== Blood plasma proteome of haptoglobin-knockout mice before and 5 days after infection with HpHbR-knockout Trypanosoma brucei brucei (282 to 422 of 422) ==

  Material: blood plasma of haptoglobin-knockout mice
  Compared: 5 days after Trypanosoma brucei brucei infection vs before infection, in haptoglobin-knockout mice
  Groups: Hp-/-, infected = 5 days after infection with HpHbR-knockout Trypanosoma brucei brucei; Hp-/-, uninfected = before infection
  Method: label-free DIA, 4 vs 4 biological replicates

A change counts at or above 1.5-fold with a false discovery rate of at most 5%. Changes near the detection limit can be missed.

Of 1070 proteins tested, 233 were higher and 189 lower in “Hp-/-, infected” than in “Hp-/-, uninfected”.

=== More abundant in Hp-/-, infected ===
gene,description,fold_change,consistent_replicates,q
Gnpda1,Glucosamine-6-phosphate deaminase 1,2.9×,4/4,0.02
Mybpc3,"Myosin-binding protein C, cardiac-type",2.8×,4/4,0.05
Gda,Guanine deaminase,2.8×,4/4,0.02
Itih3,Inter-alpha-trypsin inhibitor heavy chain H3,2.8×,4/4,0.001
Spon1,Spondin-1,2.8×,4/4,0.02
Sema3f,Semaphorin-3F,2.8×,4/4,0.04
Usp14,Ubiquitin carboxyl-terminal hydrolase 14,2.8×,4/4,0.03
Hpx,Hemopexin,2.8×,4/4,0.0009
Pgk1,Phosphoglycerate kinase 1,2.7×,4/4,0.0007
Eif3j1/Eif3j2,Eukaryotic translation initiation factor 3 subunit J-A,2.7×,4/4,0.03
C2,Complement C2,2.6×,4/4,0.008
Hspa4,Heat shock 70 kDa protein 4,2.6×,4/4,0.003
Park7,Parkinson disease protein 7 homolog,2.6×,4/4,0.009
Gstp1,Glutathione S-transferase P 1,2.6×,4/4,0.002
Rad23b,UV excision repair protein RAD23 homolog B,2.5×,4/4,0.04
Arg1,Arginase-1,2.5×,4/4,0.03
Cbr1,Carbonyl reductase [NADPH] 1,2.5×,4/4,0.009
Pigr,Polymeric immunoglobulin receptor,2.5×,4/4,0.003
Pygb,"Glycogen phosphorylase, brain form",2.5×,4/4,0.02
Lrg1,Leucine-rich HEV glycoprotein,2.5×,4/4,0.008
Eif5,Eukaryotic translation initiation factor 5,2.4×,4/4,0.03
Sparcl1,SPARC-like protein 1,2.4×,4/4,0.002
Akr1b1,Aldo-keto reductase family 1 member B1,2.4×,4/4,0.002
Pebp1,Phosphatidylethanolamine-binding protein 1,2.3×,4/4,0.01
Gsr,"Glutathione reductase, mitochondrial",2.3×,4/4,0.005
Ranbp1,Ran-specific GTPase-activating protein,2.3×,4/4,0.05
Idh1,Isocitrate dehydrogenase [NADP] cytoplasmic,2.3×,4/4,0.008
Gss,Glutathione synthetase,2.3×,4/4,0.01
Alad,Delta-aminolevulinic acid dehydratase,2.2×,4/4,0.04
Serpina7,Thyroxine-binding globulin,2.2×,4/4,0.007
Mthfd1,"C-1-tetrahydrofolate synthase, cytoplasmic",2.2×,4/4,0.03
Saa4,Serum amyloid A-4 protein,2.2×,4/4,0.02
Atic,Bifunctional purine biosynthesis protein ATIC,2.2×,4/4,0.03
Lgals1,Galectin-1,2.2×,4/4,0.03
Ctsb,Cathepsin B,2.1×,4/4,0.002
Cp,Ceruloplasmin,2.1×,4/4,0.002
Ppp2r1a,Serine/threonine-protein phosphatase 2A 65 kDa regulatory subunit A alpha isoform,2.1×,4/4,0.02
Txn,Thioredoxin,2.1×,4/4,0.02
Stip1,Stress-induced-phosphoprotein 1,2.1×,4/4,0.04
Gstm2,Glutathione S-transferase Mu 2,2.1×,4/4,0.02
Erap1,Endoplasmic reticulum aminopeptidase 1,2.1×,4/4,0.008
Ncl,Nucleolin,2.1×,4/4,0.02
Nme2,Nucleoside diphosphate kinase B,2.1×,4/4,0.01
Cycs,"Cytochrome c, somatic",2.1×,4/4,0.04
Psma7,Proteasome subunit alpha type-7,2.1×,4/4,0.02
Dars1,"Aspartate--tRNA ligase, cytoplasmic",2×,4/4,0.04
Crp,C-reactive protein,2×,4/4,0.007
Psmc3,26S proteasome regulatory subunit 6A,2×,4/4,0.03
Psma2,Proteasome subunit alpha type-2,1.9×,4/4,0.03
Vcp,Transitional endoplasmic reticulum ATPase,1.9×,4/4,0.04
Prdx1,Peroxiredoxin-1,1.9×,4/4,0.05
Ambp,Protein AMBP,1.9×,4/4,0.02
Tgm2,Protein-glutamine gamma-glutamyltransferase 2,1.9×,4/4,0.04
Lap3,Cytosol aminopeptidase,1.9×,4/4,0.007
Igha,Immunoglobulin heavy constant alpha,1.9×,4/4,0.02
Jchain,Immunoglobulin J chain,1.9×,4/4,0.02
Ctsz,Cathepsin Z,1.9×,4/4,0.006
Ube2v1/Ube2v2,Ubiquitin-conjugating enzyme E2 variant 1,1.9×,4/4,0.04
H6pd,GDH/6PGL endoplasmic bifunctional protein,1.8×,4/4,0.05
Itih4,"Inter alpha-trypsin inhibitor, heavy chain 4",1.8×,4/4,0.005
Ube2n,Ubiquitin-conjugating enzyme E2 N,1.8×,4/4,0.04
Serpina10,Protein Z-dependent protease inhibitor,1.8×,4/4,0.02
Arf3/Arf1/Arf2,ADP-ribosylation factor 3,1.8×,4/4,0.04
Xdh,Xanthine dehydrogenase/oxidase,1.8×,4/4,0.04
Acta2,"Actin, aortic smooth muscle",1.8×,4/4,0.04
Psmb8,Proteasome subunit beta type-8,1.8×,4/4,0.02
Adh5,Alcohol dehydrogenase class-3,1.7×,4/4,0.02
Psma5,Proteasome subunit alpha type-5,1.7×,4/4,0.04
Pgd,"6-phosphogluconate dehydrogenase, decarboxylating",1.7×,4/4,0.03
Psmb4,Proteasome subunit beta type-4,1.7×,4/4,0.03
Napsa,Napsin-A,1.6×,4/4,0.04
Tkt,Transketolase,1.6×,4/4,0.04
P01878,Ig alpha chain C region,1.6×,4/4,0.05
Psma4,Proteasome subunit alpha type-4,1.6×,4/4,0.04
Lcp1,Plastin-2,1.6×,4/4,0.04

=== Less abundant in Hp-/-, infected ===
gene,description,fold_change,consistent_replicates,q
Cpn1,Carboxypeptidase N catalytic chain,2.2×,4/4,0.001
Mst1,Hepatocyte growth factor-like protein,2.2×,4/4,0.007
Ighg1,"Ig gamma-1 chain C region, membrane-bound form",2.2×,4/4,0.01
Gpx5,Epididymal secretory glutathione peroxidase,2.1×,4/4,0.01
Adipoq,Adiponectin,2.1×,4/4,0.02
C3,Complement C3,2.1×,4/4,0.001
Serpina3k,Serine protease inhibitor A3K,2.1×,4/4,0.01
Nrp1,Neuropilin-1,2.1×,4/4,0.03
Ptprg,Receptor-type tyrosine-protein phosphatase gamma,2.1×,4/4,0.008
Ncam1,Neural cell adhesion molecule 1,2.1×,4/4,0.003
Clec11a,C-type lectin domain family 11 member A,2.1×,4/4,0.01
F10,Coagulation factor X,2.1×,4/4,0.003
Mstn,Growth/differentiation factor 8,2×,4/4,0.02
Serpinf2,Alpha-2-antiplasmin,2×,4/4,0.003
Plg,Plasminogen,2×,4/4,0.003
Cfi,Complement factor I,2×,4/4,0.004
Mbl1,Mannose-binding protein A,2×,4/4,0.01
Igkv8-28,Immunoglobulin kappa variable 8-28,2×,4/4,0.02
Amy1,Alpha-amylase 1,2×,4/4,0.02
Postn,Periostin,2×,4/4,0.01
Cfd,Complement factor D,2×,4/4,0.008
Lamp2,Lysosome-associated membrane glycoprotein 2,2×,4/4,0.05
Tcn2,Transcobalamin-2,1.9×,4/4,0.008
Habp2,Factor VII-activating protease,1.9×,4/4,0.02
Gp1ba,Platelet glycoprotein Ib alpha chain,1.9×,4/4,0.01
Cd93,Complement component C1q receptor,1.9×,4/4,0.02
C1qc,Complement C1q subcomponent subunit C,1.9×,4/4,0.02
Lipc,Hepatic triacylglycerol lipase,1.9×,4/4,0.05
Igfbp4,Insulin-like growth factor-binding protein 4,1.9×,4/4,0.02
Inhca,Inhibitor of carbonic anhydrase,1.9×,4/4,0.006
Ftl1,Ferritin light chain 1,1.9×,4/4,0.03
Igkv4-72,Immunoglobulin kappa chain variable 4-72,1.9×,3/3,0.05
Cpq,Carboxypeptidase Q,1.9×,4/4,0.008
P01803,Ig heavy chain V region AMPC1,1.8×,4/4,0.03
Igkv5-48,Immunoglobulin kappa variable 5-48,1.8×,4/4,0.05
Gc,Vitamin D-binding protein,1.8×,4/4,0.005
Serpinc1,Antithrombin-III,1.8×,4/4,0.005
Anpep,Aminopeptidase N,1.8×,4/4,0.04
Itih2,Inter-alpha-trypsin inhibitor heavy chain H2,1.8×,4/4,0.005
Apoc1,Apolipoprotein C-I,1.8×,4/4,0.02
Gpx3,Glutathione peroxidase 3,1.8×,4/4,0.01
Tuba1a,Tubulin alpha-1A chain,1.8×,4/4,0.01
Pzp,Pregnancy zone protein,1.8×,4/4,0.01
Azgp1,Zinc-alpha-2-glycoprotein,1.8×,4/4,0.008
Vtn,Vitronectin,1.7×,4/4,0.01
Vcl,Vinculin,1.7×,4/4,0.03
F2,Prothrombin,1.7×,4/4,0.01
Apoa1,Apolipoprotein A-I,1.7×,4/4,0.008
Fabp5,Fatty acid-binding protein 5,1.7×,4/4,0.02
Apom,Apolipoprotein M,1.7×,4/4,0.02
Hrg,Histidine-rich glycoprotein,1.7×,4/4,0.04
Apoc4,Apolipoprotein C-IV,1.7×,4/4,0.02
Cfp,Properdin,1.7×,4/4,0.03
C4bpa,C4b-binding protein,1.6×,4/4,0.02
Bche,Cholinesterase,1.6×,4/4,0.03
Itih1,Inter-alpha-trypsin inhibitor heavy chain H1,1.6×,4/4,0.01
Kng1,Kininogen-1,1.6×,4/4,0.03
F12,Coagulation factor XII,1.6×,4/4,0.03
Ighg3,Ig gamma-3 chain C region,1.6×,4/4,0.03
Ighv9-2,Immunoglobulin heavy variable V9-2,1.6×,4/4,0.04
C5,Complement C5,1.6×,4/4,0.04
Tubb4b,Tubulin beta-4B chain,1.6×,4/4,0.04
Fbln1,Fibulin-1,1.5×,4/4,0.04
Pepd,Xaa-Pro dipeptidase,1.5×,4/4,0.04
C1qb,Complement C1q subcomponent subunit B,1.5×,4/4,0.05
Serpind1,Heparin cofactor 2,1.5×,4/4,0.03